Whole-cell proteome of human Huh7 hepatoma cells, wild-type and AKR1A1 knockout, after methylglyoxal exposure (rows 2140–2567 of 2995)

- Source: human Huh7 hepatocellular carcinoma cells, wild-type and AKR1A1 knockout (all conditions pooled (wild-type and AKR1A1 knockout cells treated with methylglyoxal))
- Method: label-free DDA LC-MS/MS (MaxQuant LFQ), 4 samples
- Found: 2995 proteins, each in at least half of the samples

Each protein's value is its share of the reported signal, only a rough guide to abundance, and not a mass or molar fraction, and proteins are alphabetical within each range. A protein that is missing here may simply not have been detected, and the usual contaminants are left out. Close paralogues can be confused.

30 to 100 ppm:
- AAAS, Aladin
- AATF, Protein AATF
- ABCB1, ATP-dependent translocase ABCB1
- ABHD12, Lysophosphatidylserine lipase ABHD12
- ACACA, Acetyl-CoA carboxylase 1
- ACADSB, Short/branched chain specific acyl-CoA dehydrogenase, mitochondrial
- ACSS3, Acyl-CoA synthetase short-chain family member 3, mitochondrial
- ADGRG1, Adhesion G-protein coupled receptor G1
- ADISSP, Adipose-secreted signaling protein
- ADNP, Activity-dependent neuroprotector homeobox protein
- AGK, Acylglycerol kinase, mitochondrial
- AHCTF1, Protein ELYS
- AHCYL1, S-adenosylhomocysteine hydrolase-like protein 1
- AIDA, Axin interactor, dorsalization-associated protein
- AKAP8, A-kinase anchor protein 8
- AKAP8L, A-kinase anchor protein 8-like
- ANKLE2, Ankyrin repeat and LEM domain-containing protein 2
- ANLN, Anillin
- ANXA3, Annexin A3
- APOO, MICOS complex subunit MIC26
- ARF5, ADP-ribosylation factor 5
- ARF6, ADP-ribosylation factor 6
- ARFIP2, Arfaptin-2
- ARHGAP18, Rho GTPase-activating protein 18
- ARHGEF10, Rho guanine nucleotide exchange factor 10
- ARHGEF7, Rho guanine nucleotide exchange factor 7
- ARL1, ADP-ribosylation factor-like protein 1
- ARMC6, Armadillo repeat-containing protein 6
- ARRB1, Beta-arrestin-1
- ATAD2, ATPase family AAA domain-containing protein 2
- ATOX1, Copper transport protein ATOX1
- ATP13A1, Endoplasmic reticulum transmembrane helix translocase
- ATP6V1D, V-type proton ATPase subunit D
- ATXN10, Ataxin-10
- BCAR1, Breast cancer anti-estrogen resistance protein 1
- BCAT1, Branched-chain-amino-acid aminotransferase, cytosolic
- BCL2L1, Bcl-2-like protein 1
- BDH2, Dehydrogenase/reductase SDR family member 6
- BICC1, Protein bicaudal C homolog 1
- BLMH, Bleomycin hydrolase
- BLOC1S2, Biogenesis of lysosome-related organelles complex 1 subunit 2
- BNIP1, Vesicle transport protein SEC20
- BUD31, Protein BUD31 homolog
- BYSL, Bystin
- CAPS2, Calcyphosine 2
- CARMIL1, F-actin-uncapping protein LRRC16A
- CBFB, Core-binding factor subunit beta
- CCDC85A, Coiled-coil domain-containing protein 85A
- CD70, CD70 antigen
- CDC42EP4, Cdc42 effector protein 4
- CEP43, Centrosomal protein 43
- CETN2, Centrin-2
- CGN, Cingulin
- CHAMP1, Chromosome alignment-maintaining phosphoprotein 1
- CHMP2A, Charged multivesicular body protein 2a
- CHMP3, Charged multivesicular body protein 3
- CHP1, Calcineurin B homologous protein 1
- CISD2, CDGSH iron-sulfur domain-containing protein 2
- CLIP1, CAP-Gly domain-containing linker protein 1
- CLPB, Mitochondrial disaggregase
- CLPTM1L, Lipid scramblase CLPTM1L
- CNOT3, CCR4-NOT transcription complex subunit 3
- CNPY3, Protein canopy homolog 3
- COBLL1, Cordon-bleu protein-like 1
- COG3, Conserved oligomeric Golgi complex subunit 3
- COIL, Coilin
- COL18A1, Collagen alpha-1(XVIII) chain
- COL4A2, Collagen alpha-2(IV) chain
- COL5A2, Collagen alpha-2(V) chain
- COMMD8, COMM domain-containing protein 8
- COPS5, COP9 signalosome complex subunit 5
- COQ9, Ubiquinone biosynthesis protein COQ9, mitochondrial
- CPSF1, Cleavage and polyadenylation specificity factor subunit 1
- CPSF2, Cleavage and polyadenylation specificity factor subunit 2
- CPT2, Carnitine O-palmitoyltransferase 2, mitochondrial
- CRABP2, Cellular retinoic acid-binding protein 2
- CRAT, Carnitine O-acetyltransferase
- CREB1/ATF1, Cyclic AMP-responsive element-binding protein 1
- CRTAP, Cartilage-associated protein
- CST3, Cystatin-C
- CSTF2T, Cleavage stimulation factor subunit 2 tau variant
- CTCF, Transcriptional repressor CTCF
- CTSA, Lysosomal protective protein
- CUL3, Cullin-3
- CYB5R1, NADH-cytochrome b5 reductase 1
- DBT, Lipoamide acyltransferase component of branched-chain alpha-keto acid dehydrogenase complex, mitochondrial
- DCAF13, DDB1- and CUL4-associated factor 13
- DCTN3, Dynactin subunit 3
- DDAH1, N(G),N(G)-dimethylarginine dimethylaminohydrolase 1
- DDI2, Protein DDI1 homolog 2
- DHFR, Dihydrofolate reductase
- DHRS7, Dehydrogenase/reductase SDR family member 7
- DHX38, Pre-mRNA-splicing factor ATP-dependent RNA helicase PRP16
- DNAJB12, DnaJ homolog subfamily B member 12
- DNAJC2, DnaJ homolog subfamily C member 2
- DNTTIP2, Deoxynucleotidyltransferase terminal-interacting protein 2
- DPH5, Diphthine methyl ester synthase
- DPP4, Dipeptidyl peptidase 4
- DRAP1, Dr1-associated corepressor
- DTD1, D-aminoacyl-tRNA deacylase 1
- DUSP23, Dual specificity protein phosphatase 23
- DYNC1LI2, Cytoplasmic dynein 1 light intermediate chain 2
- DYNLT1, Dynein light chain Tctex-type 1
- ECE1, Endothelin-converting enzyme 1
- ECPAS, Proteasome adapter and scaffold protein ECM29
- EIF2B3, Translation initiation factor eIF2B subunit gamma
- ELP1, Elongator complex protein 1
- EMC1, ER membrane protein complex subunit 1
- EMC8, ER membrane protein complex subunit 8
- FAHD2A/FAHD2B, Oxaloacetate tautomerase FAHD2A, mitochondrial
- FAM98A, Protein FAM98A
- FDXR, NADPH:adrenodoxin oxidoreductase, mitochondrial
- FERMT2, Fermitin family homolog 2
- FGF2, Fibroblast growth factor 2
- FLII, Protein flightless-1 homolog
- FMR1, Fragile X messenger ribonucleoprotein 1
- GAA, Lysosomal alpha-glucosidase
- GAMT, Guanidinoacetate N-methyltransferase
- GATAD2B, Transcriptional repressor p66-beta
- GATM, Glycine amidinotransferase, mitochondrial
- GEMIN5, Gem-associated protein 5
- GGCT, Gamma-glutamylcyclotransferase
- GID8, Glucose-induced degradation protein 8 homolog
- GINS4, DNA replication complex GINS protein SLD5
- GIT1, ARF GTPase-activating protein GIT1
- GLYR1, Cytokine-like nuclear factor N-PAC
- GOLGA4, Golgin subfamily A member 4
- GPRC5C, G-protein coupled receptor family C group 5 member C
- GRIPAP1, GRIP1-associated protein 1
- GSDMD, Gasdermin-D
- GSTM2, Glutathione S-transferase Mu 2
- GTF2E2, Transcription initiation factor IIE subunit beta
- GTF3C4, General transcription factor 3C polypeptide 4
- GUK1, Guanylate kinase
- HBS1L, HBS1-like protein
- HEBP2, Heme-binding protein 2
- HERC4, Probable E3 ubiquitin-protein ligase HERC4
- HK2, Hexokinase-2
- HKDC1, Hexokinase HKDC1
- HMBS, Porphobilinogen deaminase
- HMG20A, High mobility group protein 20A
- HMGN5, High mobility group nucleosome-binding domain-containing protein 5
- HMOX1, Heme oxygenase 1
- HNMT, Histamine N-methyltransferase
- HSPA2, Heat shock-related 70 kDa protein 2
- HSPBP1, Hsp70-binding protein 1
- HSPE1-MOB4, 10 kDa heat shock protein, mitochondrial
- IFI35, Interferon-induced 35 kDa protein
- ILVBL, 2-hydroxyacyl-CoA lyase 2
- INF2, Inverted formin-2
- INTS1, Integrator complex subunit 1
- ISOC1, Isochorismatase domain-containing protein 1
- ITGA1, Integrin alpha-1
- ITGA6, Integrin alpha-6
- ITGB3, Integrin beta-3
- KCMF1, E3 ubiquitin-protein ligase KCMF1
- KDM1A, Lysine-specific histone demethylase 1A
- KIF11, Kinesin-like protein KIF11
- KIF2A, Kinesin-like protein KIF2A
- KIFBP, KIF-binding protein
- KLC2, Kinesin light chain 2
- KRR1, KRR1 small subunit processome component homolog
- L1RE1, LINE-1 retrotransposable element ORF1 protein
- LACTB, Serine beta-lactamase-like protein LACTB, mitochondrial
- LACTB2, Endoribonuclease LACTB2
- LDLR, Low-density lipoprotein receptor
- LEO1, RNA polymerase-associated protein LEO1
- LIG1, DNA ligase 1
- LIN7A, Protein lin-7 homolog A
- LNPEP, Leucyl-cystinyl aminopeptidase
- LRP1, Prolow-density lipoprotein receptor-related protein 1
- LRRC40, Leucine-rich repeat-containing protein 40
- LUZP1, Leucine zipper protein 1
- MAIP1, m-AAA protease-interacting protein 1, mitochondrial
- MAN1A1, Mannosyl-oligosaccharide 1,2-alpha-mannosidase IA
- MAN2A1, Alpha-mannosidase 2
- MAN2B1, Lysosomal alpha-mannosidase
- MAP4K4, Mitogen-activated protein kinase kinase kinase kinase 4
- MAP7D1, MAP7 domain-containing protein 1
- MAPK3, Mitogen-activated protein kinase 3
- MBD3, Methyl-CpG-binding domain protein 3
- MCMBP, Mini-chromosome maintenance complex-binding protein
- MCRIP1, Mapk-regulated corepressor-interacting protein 1
- MCU, Calcium uniporter protein, mitochondrial
- MDN1, Midasin
- ME1, NADP-dependent malic enzyme
- MGME1, Mitochondrial genome maintenance exonuclease 1
- MGMT, Methylated-DNA--protein-cysteine methyltransferase
- MIA2, Melanoma inhibitory activity protein 2
- MMAB, Corrinoid adenosyltransferase MMAB
- MORF4L1, Mortality factor 4-like protein 1
- MOV10, Helicase MOV-10
- MPHOSPH6, M-phase phosphoprotein 6
- MRE11, Double-strand break repair protein MRE11
- MRPL16, Large ribosomal subunit protein uL16m
- MRPL21, Large ribosomal subunit protein bL21m
- MRPL22, Large ribosomal subunit protein uL22m
- MRPL24, Large ribosomal subunit protein uL24m
- MRPL27, Large ribosomal subunit protein bL27m
- MRPL40, Large ribosomal subunit protein mL40
- MRPL46, Large ribosomal subunit protein mL46
- MRPL47, Large ribosomal subunit protein uL29m
- MRPL51, Large ribosomal subunit protein mL51
- MRPL52, Large ribosomal subunit protein mL52
- MRPS21, Small ribosomal subunit protein bS21m
- MRPS30, Large ribosomal subunit protein mL65
- MRPS34, Small ribosomal subunit protein mS34
- MRPS5, Small ribosomal subunit protein uS5m
- MRRF, Ribosome-recycling factor, mitochondrial
- MTHFS, 5-formyltetrahydrofolate cyclo-ligase
- MTX1, Metaxin-1
- MYG1, MYG1 exonuclease
- MYO18A, Unconventional myosin-XVIIIa
- MYO1C, Unconventional myosin-Ic
- MYO6, Unconventional myosin-VI
- NACC1, Nucleus accumbens-associated protein 1
- NAPG, Gamma-soluble NSF attachment protein
- NAPRT, Nicotinate phosphoribosyltransferase
- NDC1, Nucleoporin NDC1
- NDUFA10, NADH dehydrogenase [ubiquinone] 1 alpha subcomplex subunit 10, mitochondrial
- NDUFA9, NADH dehydrogenase [ubiquinone] 1 alpha subcomplex subunit 9, mitochondrial
- NDUFB3, NADH dehydrogenase [ubiquinone] 1 beta subcomplex subunit 3
- NDUFB4, NADH dehydrogenase [ubiquinone] 1 beta subcomplex subunit 4
- NDUFS7, NADH dehydrogenase [ubiquinone] iron-sulfur protein 7, mitochondrial
- NELFA, Negative elongation factor A
- NELFB, Negative elongation factor B
- NFKB1, Nuclear factor NF-kappa-B p105 subunit
- NFS1, Cysteine desulfurase
- NHLRC2, NHL repeat-containing protein 2
- NIF3L1, NIF3-like protein 1
- NIPBL, Nipped-B-like protein
- NIPSNAP3A, Protein NipSnap homolog 3A
- NMD3, 60S ribosomal export protein NMD3
- NME4, Nucleoside diphosphate kinase, mitochondrial
- NMI, N-myc-interactor
- NOC4L, Nucleolar complex protein 4 homolog
- NOL10, Nucleolar protein 10
- NOL6, Nucleolar protein 6
- NOP10, H/ACA ribonucleoprotein complex subunit 3
- NRDC, Nardilysin
- NRP1, Neuropilin-1
- NSD2, Histone-lysine N-methyltransferase NSD2
- NT5C3A, Cytosolic 5'-nucleotidase 3A
- NT5DC1, 5'-nucleotidase domain-containing protein 1
- NUDCD2, NudC domain-containing protein 2
- NUP133, Nuclear pore complex protein Nup133
- NUP153, Nuclear pore complex protein Nup153
- NUP35, Nucleoporin NUP35
- NUP54, Nucleoporin p54
- NUP88, Nuclear pore complex protein Nup88
- NXF1, Nuclear RNA export factor 1
- OGA, Protein O-GlcNAcase
- OGFR, Opioid growth factor receptor
- OGT, UDP-N-acetylglucosamine--peptide N-acetylglucosaminyltransferase 110 kDa subunit
- OSBPL8, Oxysterol-binding protein-related protein 8
- OSTF1, Osteoclast-stimulating factor 1
- OTUD6B, Deubiquitinase OTUD6B
- PAF1, RNA polymerase II-associated factor 1 homolog
- PAK4, Serine/threonine-protein kinase PAK 4
- PARD3, Partitioning defective 3 homolog
- PCLAF, PCNA-associated factor
- PDHX, Pyruvate dehydrogenase protein X component, mitochondrial
- PIP4K2A, Phosphatidylinositol 5-phosphate 4-kinase type-2 alpha
- PLBD2, Putative phospholipase B-like 2
- PLCB4, 1-phosphatidylinositol 4,5-bisphosphate phosphodiesterase beta-4
- PNKP, Bifunctional polynucleotide phosphatase/kinase
- PNO1, RNA-binding protein PNO1
- PNPLA6, Patatin-like phospholipase domain-containing protein 6
- POGLUT2, Protein O-glucosyltransferase 2
- POLD1, DNA polymerase delta catalytic subunit
- POLE3, DNA polymerase epsilon subunit 3
- POLR1A, DNA-directed RNA polymerase I subunit RPA1
- POLR1C, DNA-directed RNA polymerases I and III subunit RPAC1
- PPAN, Suppressor of SWI4 1 homolog
- PPFIBP1, Liprin-beta-1
- PPIE, Peptidyl-prolyl cis-trans isomerase E
- PPP2R1B, Serine/threonine-protein phosphatase 2A 65 kDa regulatory subunit A beta isoform
- PPP3CA, Protein phosphatase 3 catalytic subunit alpha
- PPP4R1, Serine/threonine-protein phosphatase 4 regulatory subunit 1
- PREB, Guanine nucleotide-exchange factor SEC12
- PRKRA, Interferon-inducible double-stranded RNA-dependent protein kinase activator A
- PRMT5, Protein arginine N-methyltransferase 5
- PROM1, Prominin-1
- PRP4K, Serine/threonine-protein kinase PRP4 homolog
- PRPSAP2, Phosphoribosyl pyrophosphate synthase-associated protein 2
- PSME3IP1, PSME3-interacting protein
- PTBP3, Polypyrimidine tract-binding protein 3
- PTCD3, Small ribosomal subunit protein mS39
- PTGR1, Prostaglandin reductase 1
- PTPN23, Tyrosine-protein phosphatase non-receptor type 23
- PTRHD1, Putative peptidyl-tRNA hydrolase PTRHD1
- PUM3, Pumilio homolog 3
- QTRT1, Queuine tRNA-ribosyltransferase catalytic subunit 1
- RAB12, Ras-related protein Rab-12
- RAB3B, Ras-related protein Rab-3B
- RAB3GAP1, Rab3 GTPase-activating protein catalytic subunit
- RAB3GAP2, Rab3 GTPase-activating protein non-catalytic subunit
- RAB5A, Ras-related protein Rab-5A
- RACGAP1, Rac GTPase-activating protein 1
- RAI14, Ankycorbin
- RB1, Retinoblastoma-associated protein
- RBM27, RNA-binding protein 27
- RBM33, RNA-binding protein 33
- REEP5, Receptor expression-enhancing protein 5
- REEP6, Receptor expression-enhancing protein 6
- RFC1, Replication factor C subunit 1
- RHEB, GTP-binding protein Rheb
- RNASEH2A, Ribonuclease H2 subunit A
- RNF20, E3 ubiquitin-protein ligase BRE1A
- RNF40, E3 ubiquitin-protein ligase BRE1B
- RNMT, mRNA cap guanine-N(7) methyltransferase
- RPRD2, Regulation of nuclear pre-mRNA domain-containing protein 2
- RRAS, Ras-related protein R-Ras
- RRAS2, Ras-related protein R-Ras2
- RRM1, Ribonucleoside-diphosphate reductase large subunit
- RRP1, Ribosomal RNA processing protein 1 homolog A
- RRP15, RRP15-like protein
- SAMM50, Sorting and assembly machinery component 50 homolog
- SCO1, Protein SCO1 homolog, mitochondrial
- SEC23B, Protein transport protein Sec23B
- SEC24A, Protein transport protein Sec24A
- SEC63, Translocation protein SEC63 homolog
- SEPTIN6, Septin-6
- SHTN1, Shootin-1
- SLC12A2, Solute carrier family 12 member 2
- SLC25A4, ADP/ATP translocase 1
- SLC4A7, Sodium bicarbonate cotransporter 3
- SLFN13, Schlafen family member 13
- SLK, STE20-like serine/threonine-protein kinase
- SMARCA1, SWI/SNF-related matrix-associated actin-dependent regulator of chromatin subfamily A member 1
- SNCA, Alpha-synuclein
- SNTB1, Beta-1-syntrophin
- SNX12, Sorting nexin-12
- SPAG9, C-Jun-amino-terminal kinase-interacting protein 4
- SPEN, Msx2-interacting protein
- SREK1, Splicing regulatory glutamic acid and lysine rich protein 1
- STAMBP, STAM-binding protein
- STIM1, Stromal interaction molecule 1
- STT3B, Dolichyl-diphosphooligosaccharide--protein glycosyltransferase subunit STT3B
- STX5, Syntaxin-5
- SUN2, SUN domain-containing protein 2
- SUPT4H1, Transcription elongation factor SPT4
- SWAP70, Switch-associated protein 70
- SYMPK, Symplekin
- TACC1, Transforming acidic coiled-coil-containing protein 1
- TBC1D15, TBC1 domain family member 15
- TCIRG1, V-type proton ATPase 116 kDa subunit a 3
- THBS1, Thrombospondin-1
- THOP1, Thimet oligopeptidase
- THUMPD1, THUMP domain-containing protein 1
- TKFC, Triokinase/FMN cyclase
- TMCO1, Calcium load-activated calcium channel
- TMED2, Transmembrane emp24 domain-containing protein 2
- TMED4, Transmembrane emp24 domain-containing protein 4
- TMED5, Transmembrane emp24 domain-containing protein 5
- TMEM209, Transmembrane protein 209
- TMEM214, Transmembrane protein 214
- TMEM256, Transmembrane protein 256
- TMTC3, Protein O-mannosyl-transferase TMTC3
- TNS3, Tensin-3
- TOP2B, DNA topoisomerase 2-beta
- TOR1AIP2, Torsin-1A-interacting protein 2
- TOR4A, Torsin-4A
- TRAM1, Translocating chain-associated membrane protein 1
- TRIM21, E3 ubiquitin-protein ligase TRIM21
- TRIM23, E3 ubiquitin-protein ligase TRIM23
- TRIOBP, TRIO and F-actin-binding protein
- TRIP11, Thyroid receptor-interacting protein 11
- TTC9C, Tetratricopeptide repeat protein 9C
- TTI1, TELO2-interacting protein 1 homolog
- TUBGCP3, Gamma-tubulin complex component 3
- TXNDC9, Thioredoxin domain-containing protein 9
- UAP1, UDP-N-acetylhexosamine pyrophosphorylase
- UBA3, NEDD8-activating enzyme E1 catalytic subunit
- UBASH3B, Ubiquitin-associated and SH3 domain-containing protein B
- UBE2O, (E3-independent) E2 ubiquitin-conjugating enzyme
- UBE2T, Ubiquitin-conjugating enzyme E2 T
- UCK2, Uridine-cytidine kinase 2
- UFL1, E3 UFM1-protein ligase 1
- UQCC2, Ubiquinol-cytochrome c reductase complex assembly factor 2
- USP39, Ubiquitin carboxyl-terminal hydrolase 39
- USP47, Ubiquitin carboxyl-terminal hydrolase 47
- USP7, Ubiquitin carboxyl-terminal hydrolase 7
- USP9X, Ubiquitin carboxyl-terminal hydrolase 9X
- UTP14A, U3 small nucleolar RNA-associated protein 14 homolog A
- UTP20, Small subunit processome component 20 homolog
- UTP3, Something about silencing protein 10
- UTP6, U3 small nucleolar RNA-associated protein 6 homolog
- VAMP7, Vesicle-associated membrane protein 7
- VPS29, Vacuolar protein sorting-associated protein 29
- VPS4B, Vacuolar protein sorting-associated protein 4B
- VSNL1, Visinin-like protein 1
- WDR3, WD repeat-containing protein 3
- WDR36, WD repeat-containing protein 36
- WDR46, WD repeat-containing protein 46
- WDR75, WD repeat-containing protein 75
- WFS1, Wolframin
- WTAP, Pre-mRNA-splicing regulator WTAP
- XPNPEP1, Xaa-Pro aminopeptidase 1
- YLPM1, YLP motif-containing protein 1
- ZC3H18, Zinc finger CCCH domain-containing protein 18
- ZC3H4, Zinc finger CCCH domain-containing protein 4
- ZCCHC8, Zinc finger CCHC domain-containing protein 8
- ZDHHC5, Palmitoyltransferase ZDHHC5
- ZNF593, Zinc finger protein 593
- ZNF622, Cytoplasmic 60S subunit biogenesis factor ZNF622

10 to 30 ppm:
- CDK13, Cyclin-dependent kinase 13
- EHHADH, Peroxisomal bifunctional enzyme
- GATC, Glutamyl-tRNA(Gln) amidotransferase subunit C, mitochondrial
- GCHFR, GTP cyclohydrolase 1 feedback regulatory protein
- GMPPB, Mannose-1-phosphate guanylyltransferase catalytic subunit beta
- GPR89B/GPR89A, Golgi pH regulator B
- KPNA1, Importin subunit alpha-5
- MVK, Mevalonate kinase
- OXCT1, Succinyl-CoA:3-ketoacid coenzyme A transferase 1, mitochondrial
- PAIP1, Polyadenylate-binding protein-interacting protein 1
- PHF5A, PHD finger-like domain-containing protein 5A
- PTK2, Focal adhesion kinase 1
- PXN, Paxillin
- SLC35A4, SLC35A4 upstream open reading frame protein
- SMN1, Survival motor neuron protein
- SRSF4, Serine/arginine-rich splicing factor 4
- SRXN1, Sulfiredoxin-1
- STXBP2, Syntaxin-binding protein 2
- TRIM24, Transcription intermediary factor 1-alpha
- VPS25, Vacuolar protein-sorting-associated protein 25
- WAPL, Wings apart-like protein homolog
- XPC, DNA repair protein complementing XP-C cells